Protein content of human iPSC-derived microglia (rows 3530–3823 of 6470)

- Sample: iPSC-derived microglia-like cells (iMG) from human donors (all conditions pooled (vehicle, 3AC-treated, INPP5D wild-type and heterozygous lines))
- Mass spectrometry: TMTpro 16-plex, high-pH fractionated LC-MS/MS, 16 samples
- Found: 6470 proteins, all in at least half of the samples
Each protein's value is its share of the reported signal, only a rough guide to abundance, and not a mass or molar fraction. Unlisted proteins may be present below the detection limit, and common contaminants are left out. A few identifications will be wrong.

rank	gene_name	accession	description	share (ppm)
3530	BYSL	Q13895	Bystin	50
3531	VMA22	Q96NT0	Vacuolar ATPase assembly protein VMA22	50
3532	CKS1B	P61024	Cyclin-dependent kinases regulatory subunit 1	50
3533	RAMAC	Q9BTL3	RNA guanine-N7 methyltransferase activating subunit	50
3534	MRPL41	Q8IXM3	Large ribosomal subunit protein mL41	50
3535	HSD17B8	Q92506	(3R)-3-hydroxyacyl-CoA dehydrogenase	50
3536	YTHDF3	A0A087WY31	YTH domain-containing family protein 3	50
3537	BRD8	Q9H0E9	Bromodomain-containing protein 8	50
3538	CNPY4	Q8N129	Protein canopy homolog 4	50
3539	RNF25	Q96BH1	E3 ubiquitin-protein ligase RNF25	49
3540	DCTN6	O00399	Dynactin subunit 6	49
3541	NUCB2	P80303	Nucleobindin-2	49
3542	NEDD1	Q8NHV4	Protein NEDD1	49
3543	HSD17B7	P56937	3-keto-steroid reductase/17-beta-hydroxysteroid dehydrogenase 7	49
3544	ANAPC1	Q9H1A4	Anaphase-promoting complex subunit 1	49
3545	ZNF148	Q9UQR1	Zinc finger protein 148	49
3546	RPP30	P78346	Ribonuclease P protein subunit p30	49
3547	MTPAP	Q9NVV4	Poly(A) RNA polymerase, mitochondrial	49
3548	DGUOK	Q16854	Deoxyguanosine kinase, mitochondrial	49
3549	FAM65A	A0A0A0MTL6	Rho family-interacting cell polarization regulator 1	49
3550	EMB	Q6PCB8	Embigin	49
3551	SPN	P16150	Leukosialin	49
3552	ADD1	E7ENY0	Alpha-adducin	49
3553	CHTOP	X6R700	Chromatin target of PRMT1 protein	49
3554	SFXN2	Q96NB2	Sideroflexin-2	49
3555	RPL7L1	Q6DKI1	Ribosomal protein uL30-like	49
3556	PSMB9	A2ACR1	Proteasome subunit beta	49
3557	LSM12	Q3MHD2	Protein LSM12	49
3558	CHM	P24386	Rab proteins geranylgeranyltransferase component A 1	49
3559	GPSM3	E9PIP3	G-protein-signaling modulator 3	49
3560	ISCU	F5H5N2	Iron-sulfur cluster assembly enzyme ISCU, mitochondrial	49
3561	COQ7	H3BP28	5-demethoxyubiquinone hydroxylase, mitochondrial	49
3562	RRS1	Q15050	Ribosome biogenesis regulatory protein homolog	49
3563	CEP350	Q5VT06	Centrosome-associated protein 350	49
3564	ASCC2	Q9H1I8	Activating signal cointegrator 1 complex subunit 2	49
3565	TRAF3IP3	Q9Y228	TRAF3-interacting JNK-activating modulator	49
3566	CYP1B1	Q16678	Cytochrome P450 1B1	49
3567	TP53I3	Q53FA7	Quinone oxidoreductase PIG3	49
3568	RRP1B	Q14684	Ribosomal RNA processing protein 1 homolog B	49
3569	PPP4C	P60510	Serine/threonine-protein phosphatase 4 catalytic subunit	49
3570	MRPS10	P82664	Small ribosomal subunit protein uS10m	49
3571	TOMM20	Q15388	Mitochondrial import receptor subunit TOM20 homolog	49
3572	PSMG3	Q9BT73	Proteasome assembly chaperone 3	49
3573	ZNF609	O15014	Zinc finger protein 609	49
3574	FUNDC2	Q9BWH2	FUN14 domain-containing protein 2	49
3575	S100A13	Q99584	Protein S100-A13	49
3576	POLDIP3	Q9BY77	Polymerase delta-interacting protein 3	48
3577	RAB2A	P61019	Ras-related protein Rab-2A	48
3578	C17orf75	Q9HAS0	Protein Njmu-R1	48
3579	RRP8	O43159	Ribosomal RNA-processing protein 8	48
3580	RBM47	A0AV96	RNA-binding protein 47	48
3581	FBXO7	Q9Y3I1	F-box only protein 7	48
3582	UTP11	Q9Y3A2	Probable U3 small nucleolar RNA-associated protein 11	48
3583	UBAP1	Q9NZ09	Ubiquitin-associated protein 1	48
3584	LZTFL1	Q9NQ48	Leucine zipper transcription factor-like protein 1	48
3585	PRPF39	Q86UA1	Pre-mRNA-processing factor 39	48
3586	CHMP7	Q8WUX9	Charged multivesicular body protein 7	48
3587	SF3B4	Q15427	Splicing factor 3B subunit 4	48
3588	MADD	Q8WXG6	MAP kinase-activating death domain protein	48
3589	LAPTM5	Q13571	Lysosomal-associated transmembrane protein 5	48
3590	SLC33A1	O00400	Acetyl-coenzyme A transporter 1	48
3591	ARHGAP12	Q1RLN5	ARHGAP12 protein	48
3592	SASH1	O94885	SAM and SH3 domain-containing protein 1	48
3593	MRPS33	C9JBY7	28S ribosomal protein S33, mitochondrial	48
3594	DCAKD	Q8WVC6	Dephospho-CoA kinase domain-containing protein	48
3595	FER	P16591	Tyrosine-protein kinase Fer	48
3596	PPAT	Q06203	Amidophosphoribosyltransferase	48
3597	ARHGEF40	Q8TER5	Rho guanine nucleotide exchange factor 40	48
3598	SLMAP	Q14BN4	Sarcolemmal membrane-associated protein	48
3599	STX6	O43752	Syntaxin-6	48
3600	KMT2C	Q8NEZ4	Histone-lysine N-methyltransferase 2C	47
3601	LMF1	H3BVI4	Lipase maturation factor	47
3602	MAEA	Q7L5Y9	E3 ubiquitin-protein transferase MAEA	47
3603	CTDSPL2	Q05D32	CTD small phosphatase-like protein 2	47
3604	SLC38A10	Q9HBR0	Solute carrier family 38 member 10	47
3605	PFDN4	Q9NQP4	Prefoldin subunit 4	47
3606	SF3B5	Q9BWJ5	Splicing factor 3B subunit 5	47
3607	NDUFAF7	Q7L592	Protein arginine methyltransferase NDUFAF7, mitochondrial	47
3608	STK25	O00506	Serine/threonine-protein kinase 25	47
3609	SUPT20H	F6S7C4	Transcription factor SPT20 homolog	47
3610	UFM1	P61960	Ubiquitin-fold modifier 1	47
3611	LSM14B	Q9BX40	Protein LSM14 homolog B	47
3612	WRNIP1	Q96S55	ATPase WRNIP1	47
3613	CCDC90B	Q9GZT6	Coiled-coil domain-containing protein 90B, mitochondrial	47
3614	ALDH3B1	P43353	Aldehyde dehydrogenase family 3 member B1	47
3615	TAF7	Q15545	Transcription initiation factor TFIID subunit 7	47
3616	PPIL2	Q13356	RING-type E3 ubiquitin-protein ligase PPIL2	47
3617	HSPA14	Q0VDF9	Heat shock 70 kDa protein 14	47
3618	MED24	F5GY88	Mediator of RNA polymerase II transcription subunit 24	47
3619	LIN28B	A0A1B0GVD3	Protein lin-28 homolog B	47
3620	GID8	Q9NWU2	Glucose-induced degradation protein 8 homolog	47
3621	BRD3	Q15059	Bromodomain-containing protein 3	47
3622	NFX1	Q12986	Transcriptional repressor NF-X1	47
3623	TRIM65	Q6PJ69	E3 ubiquitin-protein ligase TRIM65	47
3624	ZFHX3	Q15911	Zinc finger homeobox protein 3	47
3625	AP5Z1	O43299	AP-5 complex subunit zeta-1	47
3626	ADI1	Q9BV57	Acireductone dioxygenase	47
3627	NEU1	Q99519	Sialidase-1	47
3628	COG1	Q8WTW3	Conserved oligomeric Golgi complex subunit 1	47
3629	H0YC42	H0YC42	Tumor protein D52	47
3630	PPHLN1	Q8NEY8	Periphilin-1	47
3631	SLC30A1	Q9Y6M5	Proton-coupled zinc antiporter SLC30A1	47
3632	RASA3	Q14644	Ras GTPase-activating protein 3	47
3633	TRIM5	Q9C035	Tripartite motif-containing protein 5	47
3634	DNPH1	O43598	5-hydroxymethyl-dUMP N-hydrolase	47
3635	NCKIPSD	Q9NZQ3	NCK-interacting protein with SH3 domain	47
3636	TJAP1	Q5JTD0	Tight junction-associated protein 1	47
3637	CBFB	Q13951	Core-binding factor subunit beta	47
3638	ARID3A	Q99856	AT-rich interactive domain-containing protein 3A	47
3639	SIRT3	Q9NTG7	NAD-dependent protein deacetylase sirtuin-3, mitochondrial	47
3640	AKAP11	Q9UKA4	A-kinase anchor protein 11	47
3641	COX17	Q14061	Cytochrome c oxidase copper chaperone	46
3642	BNIP2	J3KN59	BCL2/adenovirus E1B 19 kDa protein-interacting protein 2	46
3643	CCDC50	Q8IVM0	Coiled-coil domain-containing protein 50	46
3644	EMC3	Q9P0I2	ER membrane protein complex subunit 3	46
3645	PHF5A	Q7RTV0	PHD finger-like domain-containing protein 5A	46
3646	LAS1L	Q9Y4W2	Ribosomal biogenesis protein LAS1L	46
3647	FASTKD5	Q7L8L6	FAST kinase domain-containing protein 5, mitochondrial	46
3648	DIP2A	Q14689	Disco-interacting protein 2 homolog A	46
3649	FAM98A	E9PH82	Protein FAM98A	46
3650	USP25	Q9UHP3	Ubiquitin carboxyl-terminal hydrolase 25	46
3651	HSPBP1	Q9NZL4	Hsp70-binding protein 1	46
3652	TBC1D2B	Q9UPU7	TBC1 domain family member 2B	46
3653	BORCS7	Q96B45	BLOC-1-related complex subunit 7	46
3654	CES1	P23141	Liver carboxylesterase 1	46
3655	CDR2L	Q86X02	Cerebellar degeneration-related protein 2-like	46
3656	MPEG1	Q2M385	Macrophage-expressed gene 1 protein	46
3657	AGO2	Q9UKV8	Protein argonaute-2	46
3658	REXO2	H0YGR4	Oligoribonuclease, mitochondrial	46
3659	DDX60	Q8IY21	Probable ATP-dependent RNA helicase DDX60	46
3660	C19orf70	A0A140TA86	MICOS complex subunit MIC13	46
3661	RPAP3	Q9H6T3	RNA polymerase II-associated protein 3	46
3662	CNNM3	Q8NE01	Metal transporter CNNM3	46
3663	STOML2	Q9UJZ1	Stomatin-like protein 2, mitochondrial	46
3664	PIP5K1A	A6PW57	Phosphatidylinositol 4-phosphate 5-kinase type-1 alpha	46
3665	MFF	Q9GZY8	Mitochondrial fission factor	46
3666	UNC13B	A0A1B0GUS7	Protein unc-13 homolog B	46
3667	COMMD1	Q8N668	COMM domain-containing protein 1	46
3668	DCTPP1	Q9H773	dCTP pyrophosphatase 1	46
3669	SETD1A	O15047	Histone-lysine N-methyltransferase SETD1A	46
3670	BCAS3	Q9H6U6	BCAS3 microtubule associated cell migration factor	46
3671	SZRD1	Q7Z422	SUZ RNA-binding domain-containing	46
3672	G3BP2	Q9UN86	Ras GTPase-activating protein-binding protein 2	45
3673	DNAJC21	Q5F1R6	DnaJ homolog subfamily C member 21	45
3674	NDUFB7	P17568	NADH dehydrogenase [ubiquinone] 1 beta subcomplex subunit 7	45
3675	PDXP	Q96GD0	Chronophin	45
3676	COMMD6	Q7Z4G1	COMM domain-containing protein 6	45
3677	WARS2	Q9UGM6	Tryptophan--tRNA ligase, mitochondrial	45
3678	TMEM70	Q9BUB7	Transmembrane protein 70, mitochondrial	45
3679	FADS1	O60427	Acyl-CoA (8-3)-desaturase	45
3680	MOB4	Q9Y3A3	MOB-like protein phocein	45
3681	GLE1	Q53GS7	mRNA export factor GLE1	45
3682	TAF9	Q16594	Transcription initiation factor TFIID subunit 9	45
3683	CLUH	A0A494C0R8	Clustered mitochondria protein homolog	45
3684	PATL1	Q86TB9	Protein PAT1 homolog 1	45
3685	OSTM1	Q86WC4	Osteopetrosis-associated transmembrane protein 1	45
3686	SLC15A4	Q8N697	Solute carrier family 15 member 4	45
3687	DDX47	Q9H0S4	Probable ATP-dependent RNA helicase DDX47	45
3688	KLHL36	Q8N4N3	Kelch-like protein 36	45
3689	RIMOC1	A6NDU8	RAB7A-interacting MON1-CCZ1 complex subunit 1	45
3690	NEK6	Q9HC98	Serine/threonine-protein kinase Nek6	45
3691	SEPHS2	Q99611	Selenide, water dikinase 2	45
3692	UBAC1	Q9BSL1	Ubiquitin-associated domain-containing protein 1	45
3693	CCR1	P32246	C-C chemokine receptor type 1	45
3694	SPG7	A0A2R8Y4Y7	Paraplegin	45
3695	UBQLN1	Q9UMX0	Ubiquilin-1	45
3696	CLNS1A	P54105	Methylosome subunit pICln	45
3697	GPR84	Q9NQS5	G-protein coupled receptor 84	45
3698	HPF1	Q9NWY4	Histone PARylation factor 1	45
3699	SMAD4	K7EIU8	Mothers against decapentaplegic homolog	45
3700	SMNDC1	O75940	Survival of motor neuron-related-splicing factor 30	45
3701	LAMTOR3	Q9UHA4	Ragulator complex protein LAMTOR3	45
3702	TGFBR1	P36897	TGF-beta receptor type-1	45
3703	MRPS6	P82932	Small ribosomal subunit protein bS6m	45
3704	GSTZ1	O43708	Maleylacetoacetate isomerase	45
3705	TTC19	Q6DKK2	Tetratricopeptide repeat protein 19, mitochondrial	45
3706	PARVB	Q9HBI1	Beta-parvin	45
3707	GRK6	F8W9W2	G protein-coupled receptor kinase	45
3708	NUP58	Q9BVL2	Nucleoporin p58/p45	45
3709	CRTAP	O75718	Cartilage-associated protein	45
3710	MCMBP	Q9BTE3	Mini-chromosome maintenance complex-binding protein	45
3711	RAB13	P51153	Ras-related protein Rab-13	45
3712	PSME3IP1	Q9GZU8	PSME3-interacting protein	45
3713	RAB3IL1	Q8TBN0	Guanine nucleotide exchange factor for Rab-3A	45
3714	TCEAL3	Q969E4	Transcription elongation factor A protein-like 3	45
3715	RAPGEF6	Q8TEU7	Rap guanine nucleotide exchange factor 6	45
3716	SP1	P08047	Transcription factor Sp1	44
3717	MCM3AP	O60318	Germinal-center associated nuclear protein	44
3718	PPTC7	Q8NI37	Protein phosphatase PTC7 homolog	44
3719	SYNRG	Q9UMZ2	Synergin gamma	44
3720	COG8	H3BQV3	Conserved oligomeric Golgi complex subunit 8	44
3721	SEL1L	Q9UBV2	Protein sel-1 homolog 1	44
3722	ALG1	Q9BT22	Chitobiosyldiphosphodolichol beta-mannosyltransferase	44
3723	NISCH	Q9Y2I1	Nischarin	44
3724	TRIM22	Q8IYM9	E3 ubiquitin-protein ligase TRIM22	44
3725	MGME1	Q9BQP7	Mitochondrial genome maintenance exonuclease 1	44
3726	KDSR	K7ERC8	3-ketodihydrosphingosine reductase	44
3727	SLC4A2	P04920	Anion exchange protein 2	44
3728	UFC1	Q9Y3C8	Ubiquitin-fold modifier-conjugating enzyme 1	44
3729	PCF11	O94913	Pre-mRNA cleavage complex 2 protein Pcf11	44
3730	PAAF1	Q9BRP4	Proteasomal ATPase-associated factor 1	44
3731	ATG16L1	E7EVC7	Autophagy-related protein 16-1	44
3732	GTF3C2	Q8WUA4	General transcription factor 3C polypeptide 2	44
3733	APOL2	J3KQL8	Apolipoprotein L2	44
3734	LIMK2	B5MC51	LIM domain kinase 2	44
3735	RENBP	A6NKZ2	N-acylglucosamine 2-epimerase	44
3736	FAM91A1	Q658Y4	Protein FAM91A1	44
3737	UBE2E2	Q96LR5	Ubiquitin-conjugating enzyme E2 E2	44
3738	EPHB3	P54753	Ephrin type-B receptor 3	44
3739	TRAF6	Q9Y4K3	TNF receptor-associated factor 6	44
3740	MORC2	Q9Y6X9	ATPase MORC2	44
3741	SLFN5	Q08AF3	Schlafen family member 5	44
3742	CCNT1	O60563	Cyclin-T1	44
3743	MTMR14	Q8NCE2	Phosphatidylinositol-3,5-bisphosphate 3-phosphatase MTMR14	44
3744	SEPT5	B4DJ62	HCG2002594, isoform CRA_a	44
3745	LAMTOR5	R4GMU8	Ragulator complex protein LAMTOR5	44
3746	PTRH2	J3KQ48	Peptidyl-tRNA hydrolase 2, mitochondrial	44
3747	CHCHD2	Q9Y6H1	Coiled-coil-helix-coiled-coil-helix domain-containing protein 2	44
3748	ZCCHC17	Q9NP64	Zinc finger CCHC domain-containing protein 17	44
3749	PLEKHM2	Q8IWE5	Pleckstrin homology domain-containing family M member 2	44
3750	IKZF1	Q13422	DNA-binding protein Ikaros	44
3751	GMPPB	Q9Y5P6	Mannose-1-phosphate guanylyltransferase catalytic subunit beta	44
3752	IFT27	Q9BW83	Intraflagellar transport protein 27 homolog	44
3753	STARD10	F5H8H3	START domain-containing protein 10	44
3754	MRPL47	Q9HD33	Large ribosomal subunit protein uL29m	44
3755	METTL3	Q86U44	N(6)-adenosine-methyltransferase catalytic subunit METTL3	44
3756	POLR2H	C9JLU1	DNA-directed RNA polymerases I, II, and III subunit RPABC3	44
3757	ANAPC5	Q9UJX4	Anaphase-promoting complex subunit 5	43
3758	CALCOCO2	Q13137	Calcium-binding and coiled-coil domain-containing protein 2	43
3759	PRPS1	B1ALA9	Ribose-phosphate pyrophosphokinase 1	43
3760	TUT4	Q5TAX3	Terminal uridylyltransferase 4	43
3761	MAGT1	Q9H0U3	Dolichyl-diphosphooligosaccharide--protein glycosyltransferase subunit MAGT1	43
3762	CDK13	A0A2R8Y4Z0	Cyclin-dependent kinase 13	43
3763	PPP1R10	Q96QC0	Serine/threonine-protein phosphatase 1 regulatory subunit 10	43
3764	SMG9	Q9H0W8	Nonsense-mediated mRNA decay factor SMG9	43
3765	FAM76B	Q5HYJ3	Protein FAM76B	43
3766	GABPA	Q06546	GA-binding protein alpha chain	43
3767	GPKOW	Q92917	G-patch domain and KOW motifs-containing protein	43
3768	SGF29	Q96ES7	SAGA-associated factor 29	43
3769	THOC7	Q6I9Y2	THO complex subunit 7	43
3770	KIAA0513	O60268	Uncharacterized protein KIAA0513	43
3771	ZNF385A	Q96PM9	Zinc finger protein 385A	43
3772	TMEM165	Q9HC07	Putative divalent cation/proton antiporter TMEM165	43
3773	APOBEC3C	Q9NRW3	DNA dC->dU-editing enzyme APOBEC-3C	43
3774	PAN2	Q504Q3	PAN2-PAN3 deadenylation complex catalytic subunit PAN2	43
3775	PDK1	Q15118	[Pyruvate dehydrogenase (acetyl-transferring)] kinase isozyme 1, mitochondrial	43
3776	SLC37A4	U3KQS2	Glucose-6-phosphate exchanger SLC37A4	43
3777	OPHN1	O60890	Oligophrenin-1	43
3778	WASHC2A	Q641Q2	WASH complex subunit 2A	43
3779	INTS9	Q9NV88	Integrator complex subunit 9	43
3780	TIMM21	Q9BVV7	Mitochondrial import inner membrane translocase subunit Tim21	43
3781	AIDA	Q96BJ3	Axin interactor, dorsalization-associated protein	43
3782	EPHX1	P07099	Epoxide hydrolase 1	43
3783	C10orf11	A0A087WWI0	Leucine-rich melanocyte differentiation-associated protein	43
3784	CDC40	Q5SRN1	Pre-mRNA-processing factor 17	43
3785	TMED8	Q6PL24	Protein TMED8	43
3786	SOS1	Q07889	Son of sevenless homolog 1	43
3787	PEX14	O75381	Peroxisomal membrane protein PEX14	43
3788	SMAP1	Q8IYB5	Stromal membrane-associated protein 1	43
3789	PHF2	O75151	Lysine-specific demethylase PHF2	43
3790	POLB	P06746	DNA polymerase beta	43
3791	DNAJB12	Q9NXW2	DnaJ homolog subfamily B member 12	43
3792	RAB23	Q9ULC3	Ras-related protein Rab-23	43
3793	TXNIP	Q9H3M7	Thioredoxin-interacting protein	43
3794	ARMC1	Q9NVT9	Armadillo repeat-containing protein 1	43
3795	OTUD4	Q01804	OTU domain-containing protein 4	43
3796	NDUFS4	O43181	NADH dehydrogenase [ubiquinone] iron-sulfur protein 4, mitochondrial	43
3797	MED23	Q9ULK4	Mediator of RNA polymerase II transcription subunit 23	43
3798	MICAL3	Q7RTP6	[F-actin]-monooxygenase MICAL3	43
3799	NPTN	Q9Y639	Neuroplastin	43
3800	FPGT	O14772	Fucose-1-phosphate guanylyltransferase	43
3801	GTF3C4	Q9UKN8	General transcription factor 3C polypeptide 4	43
3802	CSNK1G2	P78368	Casein kinase I isoform gamma-2	43
3803	NCAPH	E9PHA2	Condensin complex subunit 2	43
3804	POLR3A	O14802	DNA-directed RNA polymerase III subunit RPC1	43
3805	DAD1	F5GXX5	Dolichyl-diphosphooligosaccharide--protein glycosyltransferase subunit DAD1	42
3806	NDUFS8	O00217	NADH dehydrogenase [ubiquinone] iron-sulfur protein 8, mitochondrial	42
3807	LLGL1	Q15334	Lethal(2) giant larvae protein homolog 1	42
3808	CYB5R4	Q7L1T6	Cytochrome b5 reductase 4	42
3809	NAA20	A8MZB2	N-acetyltransferase 5 (ARD1 homolog, S. cerevisiae), isoform CRA_a	42
3810	TRIOBP	Q9H2D6	TRIO and F-actin-binding protein	42
3811	MAN2C1	Q9NTJ4	Alpha-mannosidase 2C1	42
3812	PEX11B	O96011	Peroxisomal membrane protein 11B	42
3813	TBCK	Q8TEA7	TBC domain-containing protein kinase-like protein	42
3814	ULK3	Q6PHR2	Serine/threonine-protein kinase ULK3	42
3815	MAST3	O60307	Microtubule-associated serine/threonine-protein kinase 3	42
3816	EPHA2	P29317	Ephrin type-A receptor 2	42
3817	RPS6KA5	O75582	Ribosomal protein S6 kinase alpha-5	42
3818	HSDL1	Q3SXM5	Inactive hydroxysteroid dehydrogenase-like protein 1	42
3819	IGBP1	P78318	Immunoglobulin-binding protein 1	42
3820	NHLRC3	Q5JS37	NHL repeat-containing protein 3	42
3821	ATG12	O94817	Ubiquitin-like protein ATG12	42
3822	NOL10	Q9BSC4	Nucleolar protein 10	42
3823	THEM6	Q8WUY1	Protein THEM6	42